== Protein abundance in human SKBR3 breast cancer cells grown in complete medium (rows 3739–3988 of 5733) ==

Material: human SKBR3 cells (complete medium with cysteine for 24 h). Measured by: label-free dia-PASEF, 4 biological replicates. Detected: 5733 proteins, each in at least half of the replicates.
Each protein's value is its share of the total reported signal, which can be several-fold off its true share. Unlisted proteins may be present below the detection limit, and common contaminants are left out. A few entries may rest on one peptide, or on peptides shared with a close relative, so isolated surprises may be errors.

TMEM43 (Transmembrane protein 43)  20 ppm
DIP2A (Disco-interacting protein 2 homolog A)  20 ppm
DNAJC5 (DnaJ homolog subfamily C member 5)  20 ppm
RPL26L1 (Ribosomal protein uL24-like)  20 ppm
GAB1 (GRB2-associated-binding protein 1)  20 ppm
UNC119 (Protein unc-119 homolog A)  20 ppm
PROM2 (Prominin-2)  20 ppm
OSGEP (tRNA N6-adenosine threonylcarbamoyltransferase)  20 ppm
DSC2 (Desmocollin-2)  20 ppm
DGCR8 (Microprocessor complex subunit DGCR8)  20 ppm
RPS6KA4 (Ribosomal protein S6 kinase alpha-4)  20 ppm, found in 3 of 4
OGA (Protein O-GlcNAcase)  20 ppm
VTI1A (Vesicle transport through interaction with t-SNAREs homolog 1A)  20 ppm
AP1AR (AP-1 complex-associated regulatory protein)  20 ppm
TMEM179B (Transmembrane protein 179B)  20 ppm
NIPSNAP1 (Protein NipSnap homolog 1)  20 ppm
LANCL2 (LanC-like protein 2)  20 ppm
TNRC6B (Trinucleotide repeat-containing gene 6B protein)  20 ppm
TMEM192 (Transmembrane protein 192)  20 ppm, found in 3 of 4
HAUS6 (HAUS augmin-like complex subunit 6)  20 ppm
NGDN (Neuroguidin)  20 ppm
STX5 (Syntaxin-5)  20 ppm
PKP2 (Plakophilin-2)  20 ppm
POLA2 (DNA polymerase alpha subunit B)  20 ppm
DPM1 (Dolichol-phosphate mannosyltransferase subunit 1)  20 ppm
MRPS9 (Small ribosomal subunit protein uS9m)  20 ppm
NUDT2 (Bis(5'-nucleosyl)-tetraphosphatase [asymmetrical])  20 ppm
MYO5C (Unconventional myosin-Vc)  20 ppm
ITPKC (Inositol-trisphosphate 3-kinase C)  20 ppm
DOCK5 (Dedicator of cytokinesis protein 5)  20 ppm
EFL1 (Elongation factor-like GTPase 1)  20 ppm
EMC8 (ER membrane protein complex subunit 8)  20 ppm
TMEM40 (Transmembrane protein 40)  20 ppm
ACD (Adrenocortical dysplasia protein homolog)  20 ppm
CDC34 (Ubiquitin-conjugating enzyme E2 R1)  20 ppm
NSMCE4A (Non-structural maintenance of chromosomes element 4 homolog A)  20 ppm
MCRIP2 (MAPK regulated corepressor interacting protein 2)  20 ppm
SETDB1 (Histone-lysine N-methyltransferase SETDB1)  20 ppm
HIP1 (Huntingtin-interacting protein 1)  20 ppm
TTC4 (Tetratricopeptide repeat protein 4)  20 ppm
ELOF1 (Transcription elongation factor 1 homolog)  20 ppm
KYAT3 (Kynurenine--oxoglutarate transaminase 3)  20 ppm
UBAC1 (Ubiquitin-associated domain-containing protein 1)  20 ppm
DHX8 (ATP-dependent RNA helicase DHX8)  20 ppm
CNOT1 (CCR4-NOT transcription complex subunit 1)  20 ppm
MSI2 (RNA-binding protein Musashi homolog 2)  20 ppm
NR2C2 (Nuclear receptor subfamily 2 group C member 2)  20 ppm
WFS1 (Wolframin)  19 ppm
ACSL1 (Long-chain-fatty-acid--CoA ligase 1)  19 ppm
SKA3 (Spindle and kinetochore-associated protein 3)  19 ppm
NCAPG (Condensin complex subunit 3)  19 ppm
PPP1R18 (Phostensin)  19 ppm
TUBGCP6 (Gamma-tubulin complex component 6)  19 ppm
RAB12 (Ras-related protein Rab-12)  19 ppm
RETREG2 (Reticulophagy regulator 2)  19 ppm
LIMS1 (LIM and senescent cell antigen-like-containing domain protein 1)  19 ppm
ARHGAP5 (Rho GTPase-activating protein 5)  19 ppm
MTFR1L (Mitochondrial fission regulator 1-like)  19 ppm
MRPL16 (Large ribosomal subunit protein uL16m)  19 ppm
OXA1L (Mitochondrial inner membrane protein OXA1L)  19 ppm
EIF2AK4 (eIF-2-alpha kinase GCN2)  19 ppm, found in 2 of 4
DHRS4 (Dehydrogenase/reductase SDR family member 4)  19 ppm
UBE2E2 (Ubiquitin-conjugating enzyme E2 E2)  19 ppm
GPATCH2 (G patch domain-containing protein 2)  19 ppm
EFCAB14 (EF-hand calcium-binding domain-containing protein 14)  19 ppm
SLC25A11 (Mitochondrial 2-oxoglutarate/malate carrier protein)  19 ppm
PAGR1 (PAXIP1-associated glutamate-rich protein 1)  19 ppm
LTBP1 (Latent-transforming growth factor beta-binding protein 1)  19 ppm
MED15 (Mediator of RNA polymerase II transcription subunit 15)  19 ppm
SEC23A (Protein transport protein Sec23A)  19 ppm
ZMIZ2 (Zinc finger MIZ domain-containing protein 2)  19 ppm
GALNT7 (N-acetylgalactosaminyltransferase 7)  19 ppm
NOA1 (Nitric oxide-associated protein 1)  19 ppm
RAB35 (Ras-related protein Rab-35)  19 ppm
WWTR1 (WW domain-containing transcription regulator protein 1)  19 ppm
ZMYM2 (Zinc finger MYM-type protein 2)  19 ppm
PLEKHA5 (Pleckstrin homology domain-containing family A member 5)  19 ppm
WARS1 (Tryptophan--tRNA ligase, cytoplasmic)  19 ppm
RAB5A (Ras-related protein Rab-5A)  19 ppm
CDCA3 (Cell division cycle-associated protein 3)  19 ppm
TAB1 (TGF-beta-activated kinase 1 and MAP3K7-binding protein 1)  19 ppm
MOGS (Mannosyl-oligosaccharide glucosidase)  19 ppm
TAF6 (Transcription initiation factor TFIID subunit 6)  19 ppm
FCHO2 (F-BAR domain only protein 2)  19 ppm
CDKAL1 (Threonylcarbamoyladenosine tRNA methylthiotransferase)  19 ppm
SYNJ2BP (Synaptojanin-2-binding protein)  19 ppm
LXN (Latexin)  19 ppm
MADD (MAP kinase-activating death domain protein)  19 ppm
TTC33 (Tetratricopeptide repeat protein 33)  19 ppm
FAR1 (Fatty acyl-CoA reductase 1)  19 ppm
GPD2 (Glycerol-3-phosphate dehydrogenase, mitochondrial)  19 ppm
RNF25 (E3 ubiquitin-protein ligase RNF25)  19 ppm
STARD13 (StAR-related lipid transfer protein 13)  19 ppm
TBC1D9B (TBC1 domain family member 9B)  19 ppm
GNL1 (Guanine nucleotide-binding protein-like 1)  19 ppm
RILPL1 (RILP-like protein 1)  19 ppm
KIN (DNA/RNA-binding protein KIN17)  19 ppm
SLC25A46 (Mitochondrial outer membrane protein SLC25A46)  19 ppm
QTRT1 (Queuine tRNA-ribosyltransferase catalytic subunit 1)  19 ppm
PALLD (Palladin)  19 ppm
MBOAT7 (Membrane-bound acylglycerophosphatidylinositol O-acyltransferase MBOAT7)  19 ppm
UBE4B (Ubiquitin conjugation factor E4 B)  19 ppm
ZNF384 (Zinc finger protein 384)  19 ppm
ARFGEF1 (Brefeldin A-inhibited guanine nucleotide-exchange protein 1)  19 ppm
BCL2L13 (Bcl-2-like protein 13)  19 ppm
TRAF3IP2 (E3 ubiquitin ligase TRAF3IP2)  19 ppm
PBX1 (Pre-B-cell leukemia transcription factor 1)  19 ppm
ZFAND3 (AN1-type zinc finger protein 3)  19 ppm
UBE4A (Ubiquitin conjugation factor E4 A)  19 ppm
RPS6KB2 (Ribosomal protein S6 kinase beta-2)  19 ppm
C14orf119 (Uncharacterized protein C14orf119)  19 ppm
UHRF2 (E3 ubiquitin-protein ligase UHRF2)  19 ppm
COG4 (Conserved oligomeric Golgi complex subunit 4)  19 ppm
ECPAS (Proteasome adapter and scaffold protein ECM29)  19 ppm
DPM3 (Dolichol-phosphate mannosyltransferase subunit 3)  19 ppm
USP25 (Ubiquitin carboxyl-terminal hydrolase 25)  19 ppm
ARMT1 (Damage-control phosphatase ARMT1)  19 ppm
SPATS2 (Spermatogenesis-associated serine-rich protein 2)  19 ppm
CRNKL1 (Crooked neck-like protein 1)  19 ppm
KDM4A (Lysine-specific demethylase 4A)  19 ppm
ADSL (Adenylosuccinate lyase)  19 ppm
IMP4 (U3 small nucleolar ribonucleoprotein protein IMP4)  19 ppm, found in 3 of 4
EAF1 (ELL-associated factor 1)  19 ppm
AAR2 (Protein AAR2 homolog)  19 ppm
GMDS (GDP-mannose 4,6 dehydratase)  19 ppm
SMARCB1 (SWI/SNF-related matrix-associated actin-dependent regulator of chromatin subfamily B member 1)  19 ppm
ANKZF1 (tRNA endonuclease ANKZF1)  19 ppm
TRIM65 (E3 ubiquitin-protein ligase TRIM65)  19 ppm
POLD2 (DNA polymerase delta subunit 2)  19 ppm
CISD1 (CDGSH iron-sulfur domain-containing protein 1)  19 ppm
BABAM1 (BRISC and BRCA1-A complex member 1)  19 ppm
ZNG1B/ZNG1A (Zinc-regulated GTPase metalloprotein activator 1B)  19 ppm
CSTF3 (Cleavage stimulation factor subunit 3)  19 ppm
MINK1 (Misshapen-like kinase 1)  19 ppm
SPRYD7 (SPRY domain-containing protein 7)  19 ppm
COG5 (Conserved oligomeric Golgi complex subunit 5)  19 ppm
NDUFB7 (NADH dehydrogenase [ubiquinone] 1 beta subcomplex subunit 7)  19 ppm
TOR1AIP2 (Torsin-1A-interacting protein 2)  19 ppm
SYNPO (Synaptopodin)  19 ppm
YAE1 (Protein YAE1 homolog)  19 ppm
MAPK9 (Mitogen-activated protein kinase 9)  19 ppm
SLC9A8 (Sodium/hydrogen exchanger 8)  19 ppm
CDK16 (Cyclin-dependent kinase 16)  19 ppm
NSUN5 (28S rRNA (cytosine-C(5))-methyltransferase)  19 ppm
MPP7 (MAGUK p55 subfamily member 7)  19 ppm
CDCA8 (Borealin)  19 ppm
IPO8 (Importin-8)  18 ppm
LENG9 (Leukocyte receptor cluster member 9)  18 ppm
TM9SF1 (Transmembrane 9 superfamily member 1)  18 ppm
INO80E (INO80 complex subunit E)  18 ppm
SPAST (Spastin)  18 ppm
TSR1 (Pre-rRNA-processing protein TSR1 homolog)  18 ppm
RALGAPB (Ral GTPase-activating protein subunit beta)  18 ppm
NKAPD1 (Uncharacterized protein NKAPD1)  18 ppm, found in 3 of 4
GIT2 (ARF GTPase-activating protein GIT2)  18 ppm
MIGA2 (Mitoguardin 2)  18 ppm
TUSC1 (Tumor suppressor candidate gene 1 protein)  18 ppm
GYS2 (Glycogen [starch] synthase, liver)  18 ppm
COPS9 (COP9 signalosome complex subunit 9)  18 ppm, found in 3 of 4
NT5C (5'(3')-deoxyribonucleotidase, cytosolic type)  18 ppm
RETREG3 (Reticulophagy regulator 3)  18 ppm, found in 3 of 4
SCML2 (Sex comb on midleg-like protein 2)  18 ppm
WDR48 (WD repeat-containing protein 48)  18 ppm
PPP1R37 (Protein phosphatase 1 regulatory subunit 37)  18 ppm
AP2M1 (AP-2 complex subunit mu)  18 ppm
ATP5PB (ATP synthase peripheral stalk subunit b, mitochondrial)  18 ppm
RAI14 (Ankycorbin)  18 ppm
CPSF1 (Cleavage and polyadenylation specificity factor subunit 1)  18 ppm
BAZ1A (Bromodomain adjacent to zinc finger domain protein 1A)  18 ppm
ERBIN (Erbin)  18 ppm
AP1M2 (AP-1 complex subunit mu-2)  18 ppm
VPS28 (Vacuolar protein sorting-associated protein 28 homolog)  18 ppm
AURKA (Aurora kinase A)  18 ppm
SNX9 (Sorting nexin-9)  18 ppm
C1orf52 (UPF0690 protein C1orf52)  18 ppm
USP9X (Ubiquitin carboxyl-terminal hydrolase 9X)  18 ppm
ARHGAP10 (Rho GTPase-activating protein 10)  18 ppm
MRPL33 (Large ribosomal subunit protein bL33m)  18 ppm
NFRKB (Nuclear factor related to kappa-B-binding protein)  18 ppm
ZFX (Zinc finger X-chromosomal protein)  18 ppm
RAB5B (Ras-related protein Rab-5B)  18 ppm
HOMER1 (Homer protein homolog 1)  18 ppm
UROD (Uroporphyrinogen decarboxylase)  18 ppm
IQSEC1 (IQ motif and SEC7 domain-containing protein 1)  18 ppm
RAB11FIP4 (Rab11 family-interacting protein 4)  18 ppm
SP3 (Transcription factor Sp3)  18 ppm
ZNF22 (Zinc finger protein 22)  18 ppm
MYCBP2 (E3 ubiquitin-protein ligase MYCBP2)  18 ppm
APLP2 (Amyloid beta precursor like protein 2)  18 ppm
PLEKHF1 (Pleckstrin homology domain-containing family F member 1)  18 ppm
PCID2 (PCI domain-containing protein 2)  18 ppm
DIS3L2 (DIS3-like exonuclease 2)  18 ppm
TAF2 (Transcription initiation factor TFIID subunit 2)  18 ppm
EXOC3 (Exocyst complex component 3)  18 ppm
UTP20 (Small subunit processome component 20 homolog)  18 ppm
KDM1A (Lysine-specific histone demethylase 1A)  18 ppm
EPHB3 (Ephrin type-B receptor 3)  18 ppm
ANAPC16 (Anaphase-promoting complex subunit 16)  18 ppm
ARNT (Aryl hydrocarbon receptor nuclear translocator)  18 ppm
BACC1 (BPTF-associated chromatin complex component 1)  18 ppm
XPC (DNA repair protein complementing XP-C cells)  18 ppm
DNAJB14 (DnaJ homolog subfamily B member 14)  18 ppm
MIS18BP1 (Mis18-binding protein 1)  18 ppm
RHBDF1 (Inactive rhomboid protein 1)  18 ppm
ANKRD39 (Ankyrin repeat domain-containing protein 39)  18 ppm
DPH2 (2-(3-amino-3-carboxypropyl)histidine synthase subunit 2)  18 ppm
SH3PXD2B (SH3 and PX domain-containing protein 2B)  18 ppm
ZNHIT3 (Zinc finger HIT domain-containing protein 3)  18 ppm
QSER1 (Glutamine and serine-rich protein 1)  18 ppm
PAXIP1 (PAX-interacting protein 1)  18 ppm
ASNS (Asparagine synthetase [glutamine-hydrolyzing])  18 ppm
BCKDHA (2-oxoisovalerate dehydrogenase subunit alpha, mitochondrial)  18 ppm
HEATR3 (HEAT repeat-containing protein 3)  18 ppm
CARM1 (Histone-arginine methyltransferase CARM1)  18 ppm
CXADR (Coxsackievirus and adenovirus receptor)  18 ppm, found in 3 of 4
ZNF888 (Zinc finger protein 888)  18 ppm, found in 3 of 4
CUL5 (Cullin-5)  18 ppm
NGRN (Neugrin)  18 ppm
ATAD1 (Outer mitochondrial transmembrane helix translocase)  18 ppm
NSDHL (Sterol-4-alpha-carboxylate 3-dehydrogenase, decarboxylating)  18 ppm
FAM168B (Myelin-associated neurite-outgrowth inhibitor)  18 ppm
COG6 (Conserved oligomeric Golgi complex subunit 6)  18 ppm
PSCA (Prostate stem cell antigen)  18 ppm
PITPNA (Phosphatidylinositol transfer protein alpha isoform)  18 ppm
FARP2 (FERM, ARHGEF and pleckstrin domain-containing protein 2)  18 ppm
PACSIN1 (Protein kinase C and casein kinase substrate in neurons protein 1)  18 ppm
ZNF644 (Zinc finger protein 644)  18 ppm
ALDH3A2 (Aldehyde dehydrogenase family 3 member A2)  18 ppm
BZW1 (eIF5-mimic protein 2)  18 ppm
CAPN7 (Calpain-7)  18 ppm
SPINDOC (Spindlin interactor and repressor of chromatin-binding protein)  18 ppm
TMEM131 (Transmembrane protein 131)  18 ppm
GATA6 (Transcription factor GATA-6)  18 ppm
RSU1 (Ras suppressor protein 1)  18 ppm
MRPS11 (Small ribosomal subunit protein uS11m)  17 ppm
EIF2B1 (Translation initiation factor eIF2B subunit alpha)  17 ppm
RECQL4 (ATP-dependent DNA helicase Q4)  17 ppm
TYMS (Thymidylate synthase)  17 ppm
MED8 (Mediator of RNA polymerase II transcription subunit 8)  17 ppm
ZFAND1 (AN1-type zinc finger protein 1)  17 ppm
KIAA1191 (Putative monooxygenase p33MONOX)  17 ppm
PRPSAP1 (Phosphoribosyl pyrophosphate synthase-associated protein 1)  17 ppm
AGA (N(4)-(beta-N-acetylglucosaminyl)-L-asparaginase)  17 ppm
NCKAP5L (Nck-associated protein 5-like)  17 ppm
MINDY2 (Ubiquitin carboxyl-terminal hydrolase MINDY-2)  17 ppm
KMT2C (Histone-lysine N-methyltransferase 2C)  17 ppm
PDZD8 (PDZ domain-containing protein 8)  17 ppm, found in 3 of 4
KIAA1210 (Acrosomal protein KIAA1210)  17 ppm
GTF3C3 (General transcription factor 3C polypeptide 3)  17 ppm
INPP5J (Phosphatidylinositol 4,5-bisphosphate 5-phosphatase A)  17 ppm